**Effect of a TBXT-blocking DARPin on the proteome of human UM-Chor1 chordoma cells (rows 1–422 of 1689)**

TBXT (brachyury) is an embryonic transcription factor that drives chordoma. Human UM-Chor1 chordoma cells expressing Cas9 and a non-targeting guide RNA were transduced with DARPin D4, a designed ankyrin repeat protein that binds TBXT's DNA-binding domain and blocks its binding to DNA, or with the non-binding control DARPin E3_5. Whole cells were compared 14 days after transduction.

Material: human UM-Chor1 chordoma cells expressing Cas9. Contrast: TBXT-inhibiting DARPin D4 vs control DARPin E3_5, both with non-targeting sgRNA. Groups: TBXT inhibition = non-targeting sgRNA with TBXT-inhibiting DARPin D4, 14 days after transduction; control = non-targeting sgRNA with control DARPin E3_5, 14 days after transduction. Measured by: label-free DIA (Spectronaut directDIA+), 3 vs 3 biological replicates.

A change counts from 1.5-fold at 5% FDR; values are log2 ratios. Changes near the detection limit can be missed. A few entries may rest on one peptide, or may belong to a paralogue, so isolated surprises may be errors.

Of 6580 proteins tested, 744 were higher and 945 lower in “TBXT inhibition” than in “control”.

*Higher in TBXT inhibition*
IL1RL1: +4.4, q=0.008; ATP8B1: +3.3, q=6e-05; SERPINE1: +3.2, q=4e-06; SEMA3C: +2.9, q=0.0009; PDSS1: +2.8, q=0.0003; HMGA2: +2.7, q=4e-06; NCBP2AS2: +2.6, q=0.0002; RBIS: +2.4, q=1e-05.
FEM1C: +2.4, q=0.0002; TRAF1: +2.4, q=0.0003; SPARC: +2.3, q=0.004; NTN4: +2.3, q=2e-05; B4GALT5: +2.3, q=4e-06; SOD2: +2.2, q=5e-06; FTH1: +2.2, q=0.0001; FLVCR2: +2.0, q=2e-05.
APLP2: +2.0, q=0.001; ZFP36L1: +2.0, q=4e-06; ECM1: +2.0, q=2e-05; CCDC80: +2.0, q=3e-05; GALNT7: +2.0, q=1e-05; B4GALT1: +2.0, q=6e-06; SGSH: +2.0, q=0.0001; RTL8B/RTL8A: +2.0, q=0.005.
GNL3L: +2.0, q=1e-06; RFTN1: +1.9, q=3e-05; NCEH1: +1.9, q=2e-06; LYRM2: +1.9, q=4e-05; TGFB2: +1.9, q=2e-05; TNC: +1.9, q=8e-05; GSDME: +1.9, q=1e-06; ALKBH7: +1.8, q=0.0002.
PPIF: +1.8, q=4e-06; COQ10B: +1.8, q=7e-05; MATN2: +1.8, q=0.0005; FAM107B: +1.8, q=4e-06; QSOX1: +1.8, q=0.005; TPST2: +1.8, q=0.0002; IGFBP3: +1.7, q=0.0002; PCBD1: +1.7, q=6e-06.
PLOD2: +1.7, q=4e-06; DAB2: +1.7, q=5e-06; CTSL: +1.6, q=5e-06; CTSA: +1.6, q=6e-05; TFB2M: +1.6, q=1e-05; SLC36A1: +1.6, q=7e-05; ANKRD29: +1.6, q=0.0004; SUMF1: +1.6, q=8e-06.
SLC25A16: +1.6, q=0.0003; ZNF593: +1.6, q=5e-06; CLIP3: +1.5, q=0.003; TMEM161B: +1.5, q=0.01; SLC5A3: +1.5, q=0.0001; CST3: +1.5, q=4e-05; PRSS23: +1.5, q=0.0002; LTBP1: +1.5, q=7e-05.
KHDRBS3: +1.5, q=0.0004; FTL: +1.5, q=0.0004; HERC4: +1.5, q=1e-06; OAT: +1.5, q=2e-05; TIMMDC1: +1.5, q=5e-05; DMAC2L: +1.5, q=4e-05; MYO1B: +1.5, q=2e-06; C19orf53: +1.5, q=7e-05.
ARRDC3: +1.4, q=2e-05; STARD13: +1.4, q=0.0004; CCDC54: +1.4, q=0.0008; RAB5IF: +1.4, q=0.002; FN1: +1.4, q=3e-05; IL6ST: +1.4, q=7e-05; COL6A1: +1.4, q=2e-05; LRP12: +1.4, q=3e-05.
RGPD8: +1.4, q=0.02; RAB31: +1.4, q=5e-05; CTSH: +1.4, q=0.0001; TIMM50: +1.4, q=1e-05; TIMM17A: +1.4, q=9e-05; TUFT1: +1.4, q=0.0001; MMP24OS: +1.4, q=0.0002; SCO2: +1.4, q=3e-06.
SMIM20: +1.4, q=5e-05; TRMT61B: +1.4, q=0.0002; LOXL2: +1.4, q=0.0003; UQCC5: +1.4, q=5e-05; SLC7A11: +1.4, q=0.0002; NAGPA: +1.4, q=0.003; BPGM: +1.4, q=6e-06; TIMM17B: +1.4, q=0.002.
TENT2: +1.4, q=0.0005; CORO1C: +1.4, q=9e-06; RNF10: +1.4, q=0.0003; FAM32A: +1.4, q=0.0002; UBB/UBC: +1.4, q=0.003; LETMD1: +1.3, q=6e-06; UGCG: +1.3, q=5e-06; AK3: +1.3, q=8e-06.
PNMA1: +1.3, q=0.008; SEC11C: +1.3, q=2e-05; CCN1: +1.3, q=0.0004; IRS2: +1.3, q=2e-05; FAM83H: +1.3, q=5e-06; APP: +1.3, q=0.0001; NDUFB3: +1.3, q=9e-06; AMFR: +1.3, q=5e-05.
JADE1: +1.3, q=0.002; LIPA: +1.3, q=5e-05; CDKN1A: +1.3, q=0.0001; XPNPEP3: +1.3, q=4e-05; GTPBP8: +1.3, q=0.002; PRAME: +1.3, q=0.002; C11orf98: +1.3, q=8e-06; GPC1: +1.3, q=6e-05.
CCBE1: +1.2, q=0.03; TOMM7: +1.2, q=0.0007; C1orf43: +1.2, q=0.001; SERF2: +1.2, q=0.002; SMPD1: +1.2, q=0.0004; TIMM23: +1.2, q=5e-05; STX3: +1.2, q=8e-05; PORCN: +1.2, q=0.0003.
TGFBI: +1.2, q=0.0004; PALM2AKAP2: +1.2, q=2e-05; DDX56: +1.2, q=7e-05; NT5E: +1.2, q=4e-05; SNX21: +1.2, q=5e-06; PRPH: +1.2, q=0.002; CNOT6: +1.2, q=0.001; GDF15: +1.2, q=9e-06.
SQSTM1: +1.2, q=6e-05; UAP1: +1.2, q=1e-05; SOAT1: +1.2, q=7e-06; ATP2B4: +1.2, q=6e-06; TRIM41: +1.2, q=0.0002; TMEM248: +1.2, q=0.0008; LGALS3BP: +1.1, q=0.0002; MIGA1: +1.1, q=0.0004.
NDUFAF2: +1.1, q=2e-05; CLPX: +1.1, q=7e-05; FBXO38: +1.1, q=8e-05; IGFBP7: +1.1, q=0.0004; SQOR: +1.1, q=4e-06; PRKCA: +1.1, q=9e-06; CD44: +1.1, q=4e-05; DMAC2: +1.1, q=0.0002.
RRN3: +1.1, q=0.02; LYRM7: +1.1, q=1e-05; HMOX1: +1.1, q=0.0003; PBXIP1: +1.1, q=6e-05; TCF25: +1.1, q=3e-05; TMEM30A: +1.1, q=2e-05; TOR1B: +1.1, q=3e-05; VIM: +1.1, q=0.0009.
LLPH: +1.1, q=3e-06; HCCS: +1.1, q=0.0001; KDELR2: +1.1, q=0.002; OXA1L: +1.1, q=1e-05; TGFB1: +1.1, q=2e-05; TOMM20: +1.1, q=2e-05; ITM2B: +1.1, q=0.0001; UBR3: +1.1, q=0.008.
DECR2: +1.1, q=2e-05; NFS1: +1.1, q=4e-05; NNMT: +1.1, q=3e-05; LACTB: +1.1, q=4e-05; GDPD1: +1.1, q=4e-06; EIF6: +1.1, q=1e-05; ATP6AP2: +1.1, q=4e-05.

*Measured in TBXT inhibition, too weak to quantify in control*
P4HA3: 3/3 replicates; PALMD: 3/3 replicates; PHLDB2: 3/3 replicates; CHIC2: 3/3 replicates; CERCAM: 3/3 replicates; ARL4C: 3/3 replicates; CLSTN2: 3/3 replicates; ADRB2: 3/3 replicates; COQ4: 3/3 replicates; TUBB2B: 3/3 replicates; SMIM26: 3/3 replicates; SPOCK1: 3/3 replicates; FBXL2: 3/3 replicates; COX10: 3/3 replicates; AK5: 3/3 replicates; NRG1: 3/3 replicates; BMP1: 3/3 replicates; KIF9: 3/3 replicates; BIRC3: 3/3 replicates; LIMS3/LIMS4: 3/3 replicates; DTNA: 3/3 replicates; B9D2: 3/3 replicates; BACH1: 3/3 replicates.

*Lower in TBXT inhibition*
FHL1: -3.4, q=1e-05; ISG15: -3.3, q=2e-05; OAS2: -3.3, q=0.0006; TMEM100: -3.2, q=7e-06; PLEKHA7: -3.1, q=0.0002; ACKR3: -3.0, q=0.0008; KRT8: -2.9, q=8e-07; IFIT1: -2.8, q=0.0001; KRT19: -2.8, q=3e-07; SLC4A11: -2.8, q=1e-06; JMJD7: -2.8, q=0.05; TMEM163: -2.7, q=2e-06; KRT18: -2.7, q=2e-06; DPYSL4: -2.7, q=0.01; SLC39A8: -2.7, q=0.0005; CMPK2: -2.7, q=7e-06; TAGLN: -2.6, q=1e-06; AKR1B10: -2.5, q=2e-06; EHD3: -2.5, q=3e-07; PDE1A: -2.5, q=7e-05; CPA2: -2.5, q=1e-05; HPCAL4: -2.5, q=4e-06; OAS1: -2.4, q=4e-05; BST2: -2.4, q=0.0006.
OASL: -2.4, q=0.0009; FOXC2: -2.4, q=0.0006; ANXA8: -2.3, q=5e-06; ANK3: -2.3, q=4e-05; RENBP: -2.3, q=3e-05; KIFC1: -2.3, q=2e-05; MFGE8: -2.3, q=1e-06; PTTG1IP: -2.3, q=4e-05; CRELD2: -2.2, q=0.002; PREX1: -2.2, q=0.0001; CA2: -2.2, q=8e-06; ANXA8L1: -2.2, q=1e-06; TK1: -2.2, q=1e-05; PLSCR1: -2.2, q=2e-05; ZNF416: -2.2, q=0.02; IFIT3: -2.2, q=0.0004; UBA52: -2.1, q=0.02; OAS3: -2.1, q=4e-06; WDR62: -2.1, q=1e-05; ZDHHC12: -2.1, q=0.0007; PARP10: -2.1, q=2e-05; KLHL7: -2.1, q=3e-06; KIF2C: -2.1, q=0.0002; ADAM19: -2.1, q=0.002.
PITPNM3: -2.1, q=8e-06; ATP1A3: -2.1, q=1e-06; UGP2: -2.1, q=1e-06; C1QTNF3: -2.0, q=5e-05; RPS27A: -2.0, q=0.007; ANKRD13B: -2.0, q=7e-06; SASH1: -2.0, q=0.0004; GAS7: -2.0, q=2e-05; RIGI: -2.0, q=3e-05; RSAD2: -2.0, q=0.004; CTDSPL2: -1.9, q=0.03; OXTR: -1.9, q=8e-05; ABLIM2: -1.9, q=1e-05; RNH1: -1.9, q=4e-05; FHL2: -1.9, q=0.0001; LIMS1: -1.9, q=0.0004; PLEKHH2: -1.9, q=4e-06; STAT1: -1.9, q=5e-06; PLXNA2: -1.9, q=4e-06; TGFA: -1.9, q=0.0009; SAMD9L: -1.9, q=1e-06; COL8A1: -1.9, q=2e-05; IFITM3: -1.9, q=0.002; CDCA5: -1.9, q=4e-05.
IVNS1ABP: -1.9, q=2e-05; GDA: -1.8, q=7e-06; NRP2: -1.8, q=0.0001; SESTD1: -1.8, q=0.0002; SNX18: -1.8, q=2e-06; FGF1: -1.8, q=9e-06; HSPA2: -1.8, q=2e-05; DOCK11: -1.8, q=3e-06; PAPSS1: -1.8, q=2e-06; RASSF2: -1.8, q=2e-05; NAV2: -1.8, q=0.0003; EPHA4: -1.8, q=2e-06; KANK1: -1.8, q=2e-06; H1-3: -1.8, q=4e-06; CHTF18: -1.7, q=0.007; XYLB: -1.7, q=3e-06; TNS3: -1.7, q=1e-06; DHX58: -1.7, q=0.0001; APOBEC3B: -1.7, q=3e-05; CCNB1: -1.7, q=0.01; NFATC2: -1.7, q=3e-05; C1orf198: -1.7, q=1e-05; OLFM2: -1.7, q=2e-06; TSPAN6: -1.7, q=0.0004.
ST3GAL1: -1.7, q=2e-06; ABTB3: -1.7, q=0.003; SHROOM2: -1.7, q=1e-05; PAPSS2: -1.7, q=3e-06; APAF1: -1.7, q=0.0004; HAUS3: -1.7, q=0.0002; DYNC1I1: -1.6, q=2e-05; LHPP: -1.6, q=0.0001; NAPRT: -1.6, q=3e-06; TCEAL3: -1.6, q=0.002; C11orf96: -1.6, q=6e-05; ESYT2: -1.6, q=2e-06; SP110: -1.6, q=1e-05; LGALS3: -1.6, q=6e-06; NUDT18: -1.6, q=2e-05; H1-10: -1.6, q=4e-05; RRM2: -1.6, q=1e-06; NUPR1: -1.6, q=0.04; SPATS2L: -1.6, q=1e-06; MAPK9: -1.6, q=2e-06; CORO1A: -1.6, q=0.003; CARMIL1: -1.6, q=2e-06; HMGB2: -1.6, q=1e-06; LRRC20: -1.6, q=0.0008.
RNF114: -1.6, q=0.0003; TNS1: -1.6, q=4e-05; NDE1: -1.6, q=4e-05; TREX1: -1.6, q=5e-05; TRIM22: -1.6, q=0.0001; CYCS: -1.6, q=4e-05; TRAPPC13: -1.6, q=0.04; PPL: -1.5, q=0.001; LAP3: -1.5, q=2e-05; JPH2: -1.5, q=6e-05; ACSL6: -1.5, q=3e-05; GFPT2: -1.5, q=5e-06; CAT: -1.5, q=3e-05; SLC44A1: -1.5, q=3e-06; LDHAL6B: -1.5, q=0.01; STAT2: -1.5, q=1e-05; PARP9: -1.5, q=1e-05; DSCC1: -1.5, q=0.004; GSTM3: -1.5, q=3e-05; TCAF2: -1.5, q=1e-05; IFIT5: -1.5, q=2e-05; KCNAB2: -1.5, q=1e-05; RACGAP1: -1.5, q=6e-05; SLC11A2: -1.5, q=0.003.
PBK: -1.5, q=4e-05; GAREM1: -1.5, q=0.0004; KIF22: -1.5, q=0.0003; TBXT: -1.5, q=3e-05; NOS1AP: -1.5, q=9e-06; MRC2: -1.5, q=6e-06; IFIH1: -1.5, q=6e-05; HERC5: -1.5, q=0.0001; PTK2B: -1.5, q=7e-05; DAPK2: -1.5, q=2e-05; LIG1: -1.5, q=6e-06; SORBS2: -1.5, q=2e-06; ANKS1A: -1.5, q=9e-05; COL6A3: -1.5, q=1e-06; PKMYT1: -1.5, q=0.0003; TSPAN7: -1.5, q=0.002; ECHDC1: -1.5, q=0.001; TRIL: -1.5, q=0.0003; CKAP2L: -1.5, q=0.001; RAB20: -1.5, q=0.0003; ZFP64: -1.5, q=0.003; WDHD1: -1.5, q=0.0002; SOX9: -1.5, q=0.0003.

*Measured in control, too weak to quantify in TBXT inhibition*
XYLT1: 3/3 replicates; PLA2G4A: 3/3 replicates; ACAN: 3/3 replicates; STARD10: 3/3 replicates; ZNF185: 3/3 replicates; PPP1R15A: 3/3 replicates; UBR7: 3/3 replicates; PDE4D: 3/3 replicates; UBA7: 3/3 replicates; GAL3ST4: 3/3 replicates; USP18: 3/3 replicates; GFRA1: 3/3 replicates; ELOVL2: 3/3 replicates; TKTL2: 3/3 replicates; LIMK2: 3/3 replicates; ZNF330: 3/3 replicates; MYRIP: 3/3 replicates; ZFP30: 3/3 replicates; SPRY4: 3/3 replicates; IFI27: 3/3 replicates; EPHB1: 3/3 replicates; ETV5/ETV4/ETV1: 3/3 replicates; FAM135B: 3/3 replicates; SARG: 3/3 replicates.
ABCB11: 3/3 replicates; BUB1B: 3/3 replicates; NEDD9: 3/3 replicates; PABPC1L: 3/3 replicates; NEK6: 3/3 replicates; COL1A2: 3/3 replicates; MBNL2: 3/3 replicates; MRGPRX4: 3/3 replicates; PRXL2B: 3/3 replicates; CDC42SE1: 3/3 replicates; RHBDL2: 3/3 replicates; COL1A1: 3/3 replicates; LIMS2: 3/3 replicates; SCARA5: 3/3 replicates; PDF: 3/3 replicates; CHKB: 3/3 replicates; BMI1: 3/3 replicates; COL3A1: 3/3 replicates; FZD8: 3/3 replicates; DDX60L: 3/3 replicates; HVCN1: 3/3 replicates; CIP2A: 3/3 replicates; PTPRD: 3/3 replicates; ALPK2: 3/3 replicates.
APOBEC3D: 3/3 replicates; CDC20: 3/3 replicates; CHTF8: 3/3 replicates; FIGN: 3/3 replicates; PAN2: 3/3 replicates; CACUL1: 3/3 replicates; POLA1: 3/3 replicates; SPC24: 3/3 replicates; TMTC4: 3/3 replicates; GATAD1: 3/3 replicates; ZNF555: 3/3 replicates; ST6GAL1: 3/3 replicates; CLCN5: 3/3 replicates; MYO1A: 3/3 replicates; FBXL17: 3/3 replicates; LGR5: 3/3 replicates; DLG2: 3/3 replicates.

Known TBXT-bound genes such as KRT8 fall along with KRT18 and KRT19, and many interferon-stimulated proteins (ISG15, OAS1, OAS2, OASL, IFIT1, BST2) decrease, while USP18 and UBA7 are not detected with D4. Among increases are the cell cycle inhibitor CDKN1A, SERPINE1, SOD2 and SPARC, in keeping with slowed proliferation and a shift towards a more differentiated, senescence-like state. The DARPin acts on TBXT protein rather than removing it, so some changes may reflect partial or indirect inhibition.